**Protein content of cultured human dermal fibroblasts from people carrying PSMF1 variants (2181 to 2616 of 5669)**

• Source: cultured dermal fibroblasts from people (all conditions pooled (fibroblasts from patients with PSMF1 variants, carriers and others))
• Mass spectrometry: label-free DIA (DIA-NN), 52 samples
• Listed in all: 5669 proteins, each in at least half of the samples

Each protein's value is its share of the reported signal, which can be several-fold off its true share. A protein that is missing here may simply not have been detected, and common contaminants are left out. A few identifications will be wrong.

• Leupaxin (LPXN); 57 ppm
• Serine/arginine repetitive matrix protein 2 (SRRM2); 57 ppm
• Isovaleryl-CoA dehydrogenase, mitochondrial (IVD); 57 ppm
• Thioredoxin-interacting protein (TXNIP); 57 ppm
• Nicastrin (NCSTN); 57 ppm
• E3 ubiquitin-protein ligase CHIP (STUB1); 57 ppm
• Nucleolysin TIAR (TIAL1); 57 ppm
• Erbin (ERBIN); 57 ppm
• Ran-binding protein 3 (RANBP3); 57 ppm
• Sarcospan (SSPN); 57 ppm
• Multidrug resistance-associated protein 1 (ABCC1); 57 ppm
• ATP-dependent RNA helicase DDX42 (DDX42); 57 ppm
• Ubiquitin carboxyl-terminal hydrolase MINDY-3 (MINDY3); 57 ppm
• Purine nucleoside phosphorylase (PNP); 57 ppm
• Probable ATP-dependent RNA helicase DDX23 (DDX23); 57 ppm
• Programmed cell death protein 4 (PDCD4); 57 ppm
• Ubiquitin-conjugating enzyme E2 D1 (UBE2D1); 57 ppm
• UBX domain-containing protein 4 (UBXN4); 57 ppm
• NADH-ubiquinone oxidoreductase chain 2 (MT-ND2); 57 ppm
• Ribonuclease P protein subunit p38 (RPP38); 57 ppm
• Reticulocalbin-2 (RCN2); 57 ppm
• NADH dehydrogenase [ubiquinone] 1 alpha subcomplex subunit 10, mitochondrial (NDUFA10); 57 ppm
• NudC domain-containing protein 2 (NUDCD2); 57 ppm
• Hepatoma-derived growth factor-related protein 2 (HDGFL2); 57 ppm
• Cilia- and flagella-associated protein 20 (CFAP20); 57 ppm
• Cullin-3 (CUL3); 57 ppm
• Arginyl-tRNA--protein transferase 1 (ATE1); 56 ppm
• Dermatopontin (DPT); 56 ppm, detected in 49 of 52
• Coiled-coil domain-containing protein 50 (CCDC50); 56 ppm
• Double-stranded RNA-binding protein Staufen homolog 1 (STAU1); 56 ppm
• Dolichyl-diphosphooligosaccharide--protein glycosyltransferase subunit DAD1 (DAD1); 56 ppm
• DNA repair protein RAD50 (RAD50); 56 ppm
• Mitotic checkpoint protein BUB3 (BUB3); 56 ppm
• Dihydrolipoyllysine-residue acetyltransferase component of pyruvate dehydrogenase complex, mitochondrial (DLAT); 56 ppm
• Protein phosphatase 1 regulatory subunit 21 (PPP1R21); 56 ppm
• Rap guanine nucleotide exchange factor 2 (RAPGEF2); 56 ppm
• Ubiquitin-like protein 5 (UBL5); 56 ppm
• Translation initiation factor eIF2B subunit delta (EIF2B4); 56 ppm
• Serine/threonine-protein kinase TAO3 (TAOK3); 56 ppm
• CB1 cannabinoid receptor-interacting protein 1 (CNRIP1); 56 ppm
• 6-pyruvoyl tetrahydrobiopterin synthase (PTS); 56 ppm
• U1 small nuclear ribonucleoprotein A (SNRPA); 56 ppm
• Large neutral amino acids transporter small subunit 1 (SLC7A5); 56 ppm
• DnaJ homolog subfamily B member 1 (DNAJB1); 56 ppm
• WASH complex subunit 2A (WASHC2A/WASHC2C); 56 ppm
• Ectonucleotide pyrophosphatase/phosphodiesterase family member 1 (ENPP1); 56 ppm
• Cadherin-8 (CDH8/CDH11); 56 ppm
• Complement C1r subcomponent (C1R); 56 ppm
• Signal recognition particle 19 kDa protein (SRP19); 56 ppm
• BCL2/adenovirus E1B 19 kDa protein-interacting protein 3-like (BNIP3L/BNIP3); 56 ppm
• Mitochondrial proton/calcium exchanger protein (LETM1); 56 ppm
• Secretory carrier-associated membrane protein 4 (SCAMP4); 56 ppm
• Exocyst complex component 3 (EXOC3); 56 ppm
• Ribulose-phosphate 3-epimerase (RPE); 56 ppm
• Phospholysine phosphohistidine inorganic pyrophosphate phosphatase (LHPP); 55 ppm
• E3 ubiquitin-protein ligase HECTD1 (HECTD1); 55 ppm
• WAS protein family homolog 6 (WASH6P); 55 ppm
• Bridge-like lipid transfer protein family member 2 (BLTP2); 55 ppm
• CCHC-type zinc finger nucleic acid binding protein (CNBP); 55 ppm
• Epidermal growth factor receptor kinase substrate 8-like protein 2 (EPS8L2); 55 ppm
• Protein phosphatase 1A (PPM1A); 55 ppm
• RNA binding protein fox-1 homolog 2 (RBFOX2); 55 ppm
• Serum paraoxonase/arylesterase 2 (PON2); 55 ppm
• Medium-chain specific acyl-CoA dehydrogenase, mitochondrial (ACADM); 55 ppm
• DnaJ homolog subfamily C member 10 (DNAJC10); 55 ppm
• OCIA domain-containing protein 1 (OCIAD1); 55 ppm
• Protein TEX261 (TEX261); 55 ppm, detected in 51 of 52
• NADH dehydrogenase [ubiquinone] flavoprotein 1, mitochondrial (NDUFV1); 55 ppm
• Eukaryotic translation initiation factor 4 gamma 3 (EIF4G3); 55 ppm
• Guanylate-binding protein 2 (GBP2); 55 ppm
• Flap endonuclease 1 (FEN1); 55 ppm
• MTOR-associated protein MEAK7 (MEAK7); 55 ppm
• ARF GTPase-activating protein GIT2 (GIT2); 55 ppm
• 45 kDa calcium-binding protein (SDF4); 55 ppm
• Adenosine deaminase (ADA); 55 ppm
• Presequence protease, mitochondrial (PITRM1); 55 ppm
• Serine/threonine-protein phosphatase 6 catalytic subunit (PPP6C); 55 ppm
• Peptidyl-prolyl cis-trans isomerase H (PPIH); 55 ppm
• 5'-AMP-activated protein kinase subunit beta-1 (PRKAB1); 55 ppm
• Death-associated protein kinase 3 (DAPK3); 55 ppm
• ATPase family AAA domain-containing protein 3A (ATAD3A); 55 ppm
• mRNA turnover protein 4 homolog (MRTO4); 55 ppm
• Torsin-1A-interacting protein 2 (TOR1AIP2); 55 ppm
• Endoplasmic reticulum transmembrane helix translocase (ATP13A1); 55 ppm
• Acidic leucine-rich nuclear phosphoprotein 32 family member E (ANP32E); 55 ppm
• V-type proton ATPase 116 kDa subunit a 1 (ATP6V0A1); 55 ppm
• Integrin alpha-3 (ITGA3); 55 ppm
• Inactive tyrosine-protein kinase transmembrane receptor ROR1 (ROR1); 55 ppm, detected in 48 of 52
• Peptidyl-prolyl cis-trans isomerase D (PPID); 54 ppm
• Guanine nucleotide exchange factor VAV2 (VAV2); 54 ppm
• ADP-ribose pyrophosphatase, mitochondrial (NUDT9); 54 ppm
• Prenylated Rab acceptor protein 1 (RABAC1); 54 ppm
• Alpha-taxilin (TXLNA); 54 ppm
• Activating signal cointegrator 1 (TRIP4); 54 ppm
• Cyclin-G-associated kinase (GAK); 54 ppm
• Apoptosis inhibitor 5 (API5); 54 ppm
• STAM-binding protein (STAMBP); 54 ppm
• Abl interactor 2 (ABI2); 54 ppm
• Alpha-actinin-2 (ACTN2); 54 ppm
• Coiled-coil domain-containing protein 93 (CCDC93); 54 ppm
• MICOS complex subunit MIC27 (APOOL); 54 ppm
• Replication protein A 32 kDa subunit (RPA2); 54 ppm
• Scaffold attachment factor B1 (SAFB); 54 ppm
• Ketosamine-3-kinase (FN3KRP); 54 ppm
• SUMO-activating enzyme subunit 1 (SAE1); 54 ppm
• COMM domain-containing protein 2 (COMMD2); 54 ppm
• SH3 and PX domain-containing protein 2B (SH3PXD2B); 54 ppm
• Signal transducer and activator of transcription 6 (STAT6); 54 ppm
• Heat shock 70 kDa protein 13 (HSPA13); 54 ppm
• Zinc finger protein ZPR1 (ZPR1); 54 ppm
• CLIP-associating protein 1 (CLASP1); 54 ppm
• Mannose-6-phosphate isomerase (MPI); 54 ppm
• Vesicle transport protein GOT1B (GOLT1B); 54 ppm
• Stomatin-like protein 2, mitochondrial (STOML2); 54 ppm
• Proteasomal ubiquitin receptor ADRM1 (ADRM1); 54 ppm
• ADP-ribosylation factor-like protein 2 (ARL2); 54 ppm
• GPI-anchor transamidase component PIGT (PIGT); 53 ppm
• Protein JTB (JTB); 53 ppm, detected in 48 of 52
• Clathrin light chain A (CLTA); 53 ppm
• GPI ethanolamine phosphate transferase 3, catalytic subunit (PIGO); 53 ppm, detected in 45 of 52
• Replication protein A 70 kDa DNA-binding subunit (RPA1); 53 ppm
• Probable bifunctional dTTP/UTP pyrophosphatase/methyltransferase protein (ASMTL); 53 ppm
• Leucine-rich repeat flightless-interacting protein 1 (LRRFIP1); 53 ppm
• Exocyst complex component 4 (EXOC4); 53 ppm
• Ubiquitin domain-containing protein UBFD1 (UBFD1); 53 ppm
• GDH/6PGL endoplasmic bifunctional protein (H6PD); 53 ppm
• Cell cycle and apoptosis regulator protein 2 (CCAR2); 53 ppm
• Ubiquitin carboxyl-terminal hydrolase 7 (USP7); 53 ppm
• Ras-related protein Ral-B (RALB); 53 ppm
• Torsin-1B (TOR1B); 53 ppm
• CDK5 regulatory subunit-associated protein 3 (CDK5RAP3); 53 ppm
• UDP-N-acetylglucosamine--peptide N-acetylglucosaminyltransferase 110 kDa subunit (OGT); 53 ppm
• Adenosine 3'-phospho 5'-phosphosulfate transporter 1 (SLC35B2); 53 ppm
• DNA-directed RNA polymerase II subunit RPB2 (POLR2B); 53 ppm
• Leucine zipper transcription factor-like protein 1 (LZTFL1); 53 ppm
• 1-acyl-sn-glycerol-3-phosphate acyltransferase alpha (AGPAT1); 53 ppm
• Phospholipid phosphatase 1 (PLPP1); 53 ppm
• GTPase NRas (NRAS); 53 ppm
• General transcription factor IIF subunit 2 (GTF2F2); 53 ppm
• Ubiquitin-like domain-containing CTD phosphatase 1 (UBLCP1); 52 ppm
• Protein sel-1 homolog 1 (SEL1L); 52 ppm
• Cell surface glycoprotein MUC18 (MCAM); 52 ppm, detected in 49 of 52
• Gamma-aminobutyric acid receptor-associated protein-like 2 (GABARAPL2); 52 ppm
• Cytosolic 5'-nucleotidase 3A (NT5C3A); 52 ppm
• Choline-phosphate cytidylyltransferase A (PCYT1A); 52 ppm
• GrpE protein homolog 1, mitochondrial (GRPEL1); 52 ppm
• H/ACA ribonucleoprotein complex subunit 2 (NHP2); 52 ppm
• Sterol-4-alpha-carboxylate 3-dehydrogenase, decarboxylating (NSDHL); 52 ppm
• Glutathione S-transferase theta-1 (GSTT1); 52 ppm
• Caspase-7 (CASP7); 52 ppm
• Metaxin-2 (MTX2); 52 ppm
• FK506-binding protein 15 (FKBP15); 52 ppm
• Integrin beta-like protein 1 (ITGBL1); 52 ppm
• Plasminogen activator inhibitor 2 (SERPINB2); 52 ppm, detected in 50 of 52
• Junctional adhesion molecule B (JAM2); 52 ppm
• Mitogen-activated protein kinase 14 (MAPK14); 52 ppm
• Dehydrogenase/reductase SDR family member 1 (DHRS1); 52 ppm
• Cleavage stimulation factor subunit 3 (CSTF3); 52 ppm
• Protein canopy homolog 4 (CNPY4); 52 ppm
• TBC1 domain family member 15 (TBC1D15); 52 ppm
• Barrier-to-autointegration factor (BANF1); 52 ppm
• Thioredoxin-related transmembrane protein 4 (TMX4); 52 ppm
• Trafficking protein particle complex subunit 4 (TRAPPC4); 52 ppm
• Hydroxymethylglutaryl-CoA lyase, mitochondrial (HMGCL); 52 ppm
• Alpha-ketoglutarate-dependent dioxygenase FTO (FTO); 52 ppm
• Brefeldin A-inhibited guanine nucleotide-exchange protein 1 (ARFGEF1); 52 ppm
• GPI-anchor transamidase component PIGS (PIGS); 52 ppm
• Lethal(2) giant larvae protein homolog 1 (LLGL1); 52 ppm
• Pleckstrin homology domain-containing family F member 1 (PLEKHF1); 52 ppm
• Supervillin (SVIL); 52 ppm
• Mitogen-activated protein kinase kinase kinase 20 (MAP3K20); 51 ppm
• Phospholipid transfer protein C2CD2L (C2CD2L); 51 ppm, detected in 51 of 52
• Cytospin-A (SPECC1L); 51 ppm
• Ankyrin repeat domain-containing protein 13A (ANKRD13A); 51 ppm
• Ceramide transfer protein (CERT1); 51 ppm
• Mitogen-activated protein kinase kinase kinase kinase 5 (MAP4K5); 51 ppm
• Aggrecan core protein (ACAN); 51 ppm, detected in 44 of 52
• Tumor necrosis factor receptor type 1-associated DEATH domain protein (TRADD); 51 ppm
• Dynactin subunit 6 (DCTN6); 51 ppm
• Anoctamin-10 (ANO10); 51 ppm
• Histone deacetylase complex subunit SAP18 (SAP18); 51 ppm
• ER lumen protein-retaining receptor 2 (KDELR2); 51 ppm
• Mitogen-activated protein kinase kinase kinase kinase 4 (MAP4K4); 51 ppm
• Partner of Y14 and mago (PYM1); 51 ppm
• SUN domain-containing protein 2 (SUN2); 51 ppm
• Vesicle-associated membrane protein 5 (VAMP5); 51 ppm
• SUN domain-containing protein 1 (SUN1); 51 ppm
• Ras-associated and pleckstrin homology domains-containing protein 1 (RAPH1); 51 ppm
• Translin-associated protein X (TSNAX); 51 ppm
• Peroxisomal acyl-coenzyme A oxidase 1 (ACOX1); 51 ppm
• Acetyl-coenzyme A synthetase, cytoplasmic (ACSS2); 51 ppm
• Immunoglobulin lambda-like polypeptide 5 (IGLL5); 51 ppm, detected in 50 of 52
• Endophilin-B2 (SH3GLB2); 51 ppm
• Ubiquitin-like modifier-activating enzyme ATG7 (ATG7); 51 ppm
• Aquaporin-1 (AQP1); 51 ppm, detected in 51 of 52
• Anthrax toxin receptor 2 (ANTXR2); 51 ppm
• Microtubule-associated protein RP/EB family member 3 (MAPRE3); 51 ppm
• Ubiquitin-conjugating enzyme E2 H (UBE2H); 51 ppm
• CTTNBP2 N-terminal-like protein (CTTNBP2NL); 51 ppm
• RUN and FYVE domain-containing protein 1 (RUFY1); 51 ppm
• Epidermal growth factor receptor (EGFR); 51 ppm
• STE20-like serine/threonine-protein kinase (SLK); 51 ppm
• 1-phosphatidylinositol 4,5-bisphosphate phosphodiesterase delta-1 (PLCD1); 51 ppm
• Host cell factor 1 (HCFC1); 51 ppm
• Monoglyceride lipase (MGLL); 51 ppm
• Sorting nexin-27 (SNX27); 51 ppm
• HEAT repeat-containing protein 5A (HEATR5A); 51 ppm
• CCR4-NOT transcription complex subunit 3 (CNOT3); 51 ppm
• Nectin-2 (NECTIN2); 51 ppm
• Galectin-3-binding protein (LGALS3BP); 51 ppm
• Serrate RNA effector molecule homolog (SRRT); 51 ppm
• Growth hormone-inducible transmembrane protein (GHITM); 50 ppm
• NADH dehydrogenase [ubiquinone] 1 subunit C2 (NDUFC2); 50 ppm
• Myotrophin (MTPN); 50 ppm
• Endoplasmic reticulum protein SC65 (P3H4); 50 ppm
• Transcription factor A, mitochondrial (TFAM); 50 ppm
• Mth938 domain-containing protein (AAMDC); 50 ppm
• Protein Churchill (CHURC1); 50 ppm
• FUN14 domain-containing protein 2 (FUNDC2); 50 ppm
• Cytochrome b-245 chaperone 1 (CYBC1); 50 ppm
• TBC1 domain family member 23 (TBC1D23); 50 ppm
• Sodium/hydrogen exchanger 1 (SLC9A1); 50 ppm
• Protein MEMO1 (MEMO1); 50 ppm
• ATP-dependent RNA helicase DHX29 (DHX29); 50 ppm
• Vacuolar fusion protein CCZ1 homolog B (CCZ1B/CCZ1); 50 ppm
• Insulin-like growth factor-binding protein 4 (IGFBP4); 50 ppm
• Hyccin (HYCC1); 50 ppm
• KIF-binding protein (KIFBP); 50 ppm
• Adipose-secreted signaling protein (ADISSP); 50 ppm
• Adhesion G protein-coupled receptor E5 (ADGRE5); 50 ppm
• Guanine nucleotide exchange factor MSS4 (RABIF); 50 ppm
• Trafficking protein particle complex subunit 3 (TRAPPC3); 50 ppm
• Protein-L-isoaspartate O-methyltransferase domain-containing protein 1 (PCMTD1); 50 ppm, detected in 50 of 52
• CD2-associated protein (CD2AP); 50 ppm
• Pyrroline-5-carboxylate reductase 2 (PYCR2); 50 ppm
• Protein NipSnap homolog 1 (NIPSNAP1); 50 ppm
• Cytohesin-3 (CYTH3); 49 ppm
• Dystonin (DST); 49 ppm
• GDP-Man:Man(3)GlcNAc(2)-PP-Dol alpha-1,2-mannosyltransferase (ALG11); 49 ppm
• Neurogenic locus notch homolog protein 2 (NOTCH2); 49 ppm
• Golgi-associated PDZ and coiled-coil motif-containing protein (GOPC); 49 ppm
• N-alpha-acetyltransferase 16, NatA auxiliary subunit (NAA16/NAA15); 49 ppm
• Syntaxin-4 (STX4); 49 ppm
• Cystathionine beta-synthase (CBS); 49 ppm
• Wolframin (WFS1); 49 ppm
• Oxysterol-binding protein-related protein 9 (OSBPL9); 49 ppm
• Transcription elongation regulator 1 (TCERG1); 49 ppm
• ATP-binding cassette sub-family D member 3 (ABCD3); 49 ppm
• Superkiller complex protein 2 (SKIC2); 49 ppm
• U5 small nuclear ribonucleoprotein 40 kDa protein (SNRNP40); 49 ppm
• Beta-1,4-galactosyltransferase 1 (B4GALT1); 49 ppm
• Receptor-type tyrosine-protein phosphatase kappa (PTPRK); 49 ppm
• Thimet oligopeptidase (THOP1); 49 ppm
• Intermembrane lipid transfer protein VPS13C (VPS13C); 49 ppm
• Small EDRK-rich factor 2 (SERF2); 49 ppm
• Lanosterol 14-alpha demethylase (CYP51A1); 49 ppm
• Beta-1-syntrophin (SNTB1); 49 ppm
• Huntingtin-interacting protein 1 (HIP1); 49 ppm
• All-trans-retinol 13,14-reductase (RETSAT); 49 ppm
• Copper chaperone for superoxide dismutase (CCS); 49 ppm
• Regulator of microtubule dynamics protein 1 (RMDN1); 49 ppm
• DAZ-associated protein 1 (DAZAP1); 49 ppm
• Alpha-1,3-mannosyl-glycoprotein 2-beta-N-acetylglucosaminyltransferase (MGAT1); 49 ppm
• ATP-binding cassette sub-family F member 2 (ABCF2); 49 ppm
• Rho guanine nucleotide exchange factor 17 (ARHGEF17); 48 ppm
• Ubiquitin-like-conjugating enzyme ATG3 (ATG3); 48 ppm
• 3-hydroxyisobutyryl-CoA hydrolase, mitochondrial (HIBCH); 48 ppm
• Ubiquitin carboxyl-terminal hydrolase 38 (USP38); 48 ppm
• Inosine-5'-monophosphate dehydrogenase 1 (IMPDH1); 48 ppm
• Probable ATP-dependent RNA helicase DDX46 (DDX46); 48 ppm
• Soluble calcium-activated nucleotidase 1 (CANT1); 48 ppm, detected in 46 of 52
• Enhancer of mRNA-decapping protein 4 (EDC4); 48 ppm
• 2',5'-phosphodiesterase 12 (PDE12); 48 ppm
• Tetranectin (CLEC3B); 48 ppm
• Ubiquitin-fold modifier-conjugating enzyme 1 (UFC1); 48 ppm
• Carbonyl reductase [NADPH] 3 (CBR3); 48 ppm
• Large ribosomal subunit protein mL41 (MRPL41); 48 ppm
• Intraflagellar transport protein 25 homolog (IFT25); 48 ppm
• Protein MTSS 2 (MTSS2); 48 ppm
• Chondroitin sulfate proteoglycan 4 (CSPG4); 48 ppm
• IQ motif and SEC7 domain-containing protein 1 (IQSEC1); 48 ppm
• Ubiquilin-4 (UBQLN4/UBQLN1); 48 ppm
• Epididymis-specific alpha-mannosidase (MAN2B2); 48 ppm
• Ferroptosis suppressor protein 1 (AIFM2); 48 ppm
• Charged multivesicular body protein 1a (CHMP1A); 48 ppm
• Pyridoxine-5'-phosphate oxidase (PNPO); 48 ppm
• Histone H1.10 (H1-10); 48 ppm
• Ataxin-2 (ATXN2); 48 ppm
• Transmembrane emp24 domain-containing protein 1 (TMED1); 48 ppm
• Neurolysin, mitochondrial (NLN); 48 ppm
• Tripartite motif-containing protein 5 (TRIM5); 48 ppm
• cAMP-dependent protein kinase catalytic subunit beta (PRKACB); 48 ppm
• ELKS/Rab6-interacting/CAST family member 1 (ERC1); 48 ppm
• Large ribosomal subunit protein mL45 (MRPL45); 48 ppm
• BUB3-interacting and GLEBS motif-containing protein ZNF207 (ZNF207); 48 ppm
• Histone-binding protein RBBP4 (RBBP4); 48 ppm
• GDP-fucose protein O-fucosyltransferase 4 (FUT11); 48 ppm
• Peroxidasin homolog (PXDN); 48 ppm
• Diacylglycerol kinase alpha (DGKA); 47 ppm
• Inositol polyphosphate 5-phosphatase K (INPP5K); 47 ppm
• DCC-interacting protein 13-alpha (APPL1); 47 ppm
• Secretory carrier-associated membrane protein 3 (SCAMP3); 47 ppm
• FACT complex subunit SSRP1 (SSRP1); 47 ppm
• 5-oxoprolinase (OPLAH); 47 ppm
• Heat shock 70 kDa protein 14 (HSPA14); 47 ppm
• Cytochrome b-c1 complex subunit 8 (UQCRQ); 47 ppm
• Fibronectin type III domain-containing protein 3B (FNDC3B); 47 ppm
• RelA-associated inhibitor (PPP1R13L); 47 ppm
• Activating signal cointegrator 1 complex subunit 3 (ASCC3); 47 ppm
• Bis(5'-nucleosyl)-tetraphosphatase [asymmetrical] (NUDT2); 47 ppm
• Triple functional domain protein (TRIO); 47 ppm
• Arf-GAP domain and FG repeat-containing protein 1 (AGFG1); 47 ppm
• La-related protein 4B (LARP4B); 47 ppm
• Cadherin-2 (CDH2); 47 ppm
• Serine/threonine-protein phosphatase 2A 56 kDa regulatory subunit gamma isoform (PPP2R5C/PPP2R5D); 47 ppm
• Growth/differentiation factor 15 (GDF15); 47 ppm, detected in 50 of 52
• IgG receptor FcRn large subunit p51 (FCGRT); 47 ppm
• Protein MGARP (MGARP); 47 ppm, detected in 48 of 52
• D-aminoacyl-tRNA deacylase 1 (DTD1); 47 ppm
• N-alpha-acetyltransferase 50 (NAA50); 47 ppm
• Transcription and mRNA export factor ENY2 (ENY2); 47 ppm
• Cleavage and polyadenylation specificity factor subunit 7 (CPSF7); 47 ppm
• Double-stranded RNA-specific adenosine deaminase (ADAR); 47 ppm
• RNA-binding protein with serine-rich domain 1 (RNPS1); 46 ppm
• Dynactin subunit 5 (DCTN5); 46 ppm
• Coiled-coil domain-containing protein 9B (CCDC9B); 46 ppm
• Trafficking protein particle complex subunit 1 (TRAPPC1); 46 ppm
• Polypeptide N-acetylgalactosaminyltransferase 5 (GALNT5); 46 ppm
• Protein phosphatase 1F (PPM1F); 46 ppm
• Peptidyl-prolyl cis-trans isomerase E (PPIE); 46 ppm
• Iron-sulfur cluster transfer protein NUBPL (NUBPL); 46 ppm
• Ribosome biogenesis regulatory protein homolog (RRS1); 46 ppm
• Transmembrane emp24 domain-containing protein 3 (TMED3); 46 ppm
• Pre-mRNA-processing factor 6 (PRPF6); 46 ppm
• Mas-related G-protein coupled receptor member F (MRGPRF); 46 ppm
• General transcription and DNA repair factor IIH helicase subunit XPD (ERCC2); 46 ppm
• ATP-dependent RNA helicase DDX18 (DDX18); 46 ppm
• Serine/threonine-protein kinase N1 (PKN1); 46 ppm
• Acylglycerol kinase, mitochondrial (AGK); 46 ppm
• High affinity copper uptake protein 1 (SLC31A1); 46 ppm
• Endoplasmic reticulum lectin 1 (ERLEC1); 46 ppm
• ATP synthase F(1) complex subunit delta, mitochondrial (ATP5F1D); 46 ppm
• Sphingolipid delta(4)-desaturase DES1 (DEGS1); 46 ppm
• Isochorismatase domain-containing protein 2 (ISOC2); 46 ppm
• Phosphatidylinositol 4-kinase type 2-alpha (PI4K2A); 46 ppm
• Tumor necrosis factor receptor superfamily member 11B (TNFRSF11B); 46 ppm
• DNA dC->dU-editing enzyme APOBEC-3C (APOBEC3C); 46 ppm
• ADAMTS-like protein 1 (ADAMTSL1); 46 ppm
• Endothelial protein C receptor (PROCR); 46 ppm
• SRA stem-loop-interacting RNA-binding protein, mitochondrial (SLIRP); 46 ppm
• Vesicle transport through interaction with t-SNAREs homolog 1B (VTI1B); 46 ppm
• Dual specificity calcium/calmodulin-dependent 3',5'-cyclic nucleotide phosphodiesterase 1C (PDE1C); 46 ppm
• NIF3-like protein 1 (NIF3L1); 46 ppm
• Growth factor receptor-bound protein 10 (GRB10); 46 ppm, detected in 40 of 52
• NudC domain-containing protein 1 (NUDCD1); 46 ppm
• Ubiquitin-like modifier-activating enzyme 7 (UBA7); 46 ppm
• Microtubule-actin cross-linking factor 1, isoforms 1/2/3/4/5 (MACF1); 46 ppm
• Lysophospholipase-like protein 1 (LYPLAL1); 45 ppm
• Carnitine O-acetyltransferase (CRAT); 45 ppm
• Ras-related protein Rab-4A (RAB4A); 45 ppm
• Transmembrane protein 11, mitochondrial (TMEM11); 45 ppm
• Complement factor I (CFI); 45 ppm, detected in 51 of 52
• RNA-binding protein 39 (RBM39); 45 ppm
• Guanine nucleotide-binding protein G(i) subunit alpha-1 (GNAI1); 45 ppm
• MICOS complex subunit MIC13 (MICOS13); 45 ppm
• Syntaxin-5 (STX5); 45 ppm
• Calpain-7 (CAPN7); 45 ppm
• Methylmalonate-semialdehyde/malonate-semialdehyde dehydrogenase [acylating], mitochondrial (ALDH6A1); 45 ppm
• ER lumen protein-retaining receptor 1 (KDELR1); 45 ppm
• Rootletin (CROCC); 45 ppm, detected in 47 of 52
• Contactin-associated protein 1 (CNTNAP1); 45 ppm
• Frizzled-2 (FZD2); 45 ppm
• N-acylneuraminate cytidylyltransferase (CMAS); 45 ppm
• Secretory carrier-associated membrane protein 1 (SCAMP1); 45 ppm
• Sorting nexin-17 (SNX17); 45 ppm
• Oxidation resistance protein 1 (OXR1); 45 ppm
• Glycogen phosphorylase, muscle form (PYGM); 45 ppm
• Proline-rich AKT1 substrate 1 (AKT1S1); 45 ppm
• SH2/SH3 adapter protein NCK1 (NCK1); 45 ppm
• Dual specificity protein phosphatase 23 (DUSP23); 45 ppm
• COMM domain-containing protein 1 (COMMD1); 45 ppm
• Striatin-3 (STRN3); 45 ppm
• ADP-ribosylation factor GTPase-activating protein 1 (ARFGAP1); 45 ppm
• NADH dehydrogenase [ubiquinone] 1 beta subcomplex subunit 5, mitochondrial (NDUFB5); 45 ppm
• Protein farnesyltransferase/geranylgeranyltransferase type-1 subunit alpha (FNTA); 45 ppm
• Ribosomal L1 domain-containing protein 1 (RSL1D1); 45 ppm
• Acetyl-coenzyme A transporter 1 (SLC33A1); 45 ppm
• Syndecan-1 (SDC1); 45 ppm, detected in 50 of 52
• Protein farnesyltransferase subunit beta (FNTB); 45 ppm
• Transcription factor p65 (RELA); 45 ppm
• Secretory carrier-associated membrane protein 2 (SCAMP2); 45 ppm
• Interferon-induced transmembrane protein 3 (IFITM3); 45 ppm
• Trafficking protein particle complex subunit 5 (TRAPPC5); 44 ppm
• Protein AATF (AATF); 44 ppm, detected in 50 of 52
• Polycystin-2 (PKD2); 44 ppm
• Armadillo repeat-containing X-linked protein 2 (ARMCX2); 44 ppm
• LRRN4 C-terminal-like protein (LRRN4CL); 44 ppm
• Zinc finger CCCH-type antiviral protein 1-like (ZC3HAV1L); 44 ppm
• Glutamate receptor ionotropic, NMDA 2B (GRIN2B); 44 ppm
• NADH dehydrogenase [ubiquinone] 1 beta subcomplex subunit 9 (NDUFB9); 44 ppm
• 1-phosphatidylinositol 4,5-bisphosphate phosphodiesterase beta-3 (PLCB3); 44 ppm
• Long-chain-fatty-acid--CoA ligase 4 (ACSL4); 44 ppm
• CBP80/20-dependent translation initiation factor (CTIF); 44 ppm
• Transmembrane protein 214 (TMEM214); 44 ppm
• Electrogenic aspartate/glutamate antiporter SLC25A12, mitochondrial (SLC25A12); 44 ppm
• EF-hand domain-containing protein D2 (EFHD2); 44 ppm
• Plexin-A1 (PLXNA1); 44 ppm
• Oxygen-dependent coproporphyrinogen-III oxidase, mitochondrial (CPOX); 44 ppm
• Lysyl oxidase homolog 4 (LOXL4); 44 ppm, detected in 48 of 52
• Nucleoporin p54 (NUP54); 44 ppm
• Oxaloacetate tautomerase FAHD2A, mitochondrial (FAHD2A); 44 ppm
• Glycylpeptide N-tetradecanoyltransferase 2 (NMT2); 44 ppm
• Protein argonaute-1 (AGO1); 44 ppm
• mRNA export factor RAE1 (RAE1); 44 ppm
• High affinity cationic amino acid transporter 1 (SLC7A1); 44 ppm
• Ankyrin-2 (ANK2); 44 ppm
• Serine/threonine-protein kinase mTOR (MTOR); 44 ppm
• ADP-ribosylation factor-like protein 6-interacting protein 1 (ARL6IP1); 44 ppm
• NPC intracellular cholesterol transporter 1 (NPC1); 44 ppm
• Tumor necrosis factor alpha-induced protein 2 (TNFAIP2); 44 ppm
• Aldehyde dehydrogenase family 16 member A1 (ALDH16A1); 44 ppm
• Vacuolar protein sorting-associated protein 52 homolog (VPS52); 43 ppm
• Peptidyl-prolyl cis-trans isomerase NIMA-interacting 4 (PIN4); 43 ppm
• Nidogen-2 (NID2); 43 ppm
• Pyridoxal-dependent decarboxylase domain-containing protein 1 (PDXDC1); 43 ppm
• S-phase kinase-associated protein 1 (SKP1); 43 ppm
• Anthrax toxin receptor 1 (ANTXR1); 43 ppm
• Vacuolar protein sorting-associated protein 28 homolog (VPS28); 43 ppm
• Arf-GAP with SH3 domain, ANK repeat and PH domain-containing protein 1 (ASAP1); 43 ppm
• WD repeat-containing protein 18 (WDR18); 43 ppm
• Exosome complex exonuclease RRP44 (DIS3); 43 ppm
• RNA-binding protein 14 (RBM14); 43 ppm
• Protein kinase C alpha type (PRKCA); 43 ppm
• Golgin subfamily A member 2 (GOLGA2); 43 ppm
• Lipoamide acyltransferase component of branched-chain alpha-keto acid dehydrogenase complex, mitochondrial (DBT); 43 ppm
• Triokinase/FMN cyclase (TKFC); 43 ppm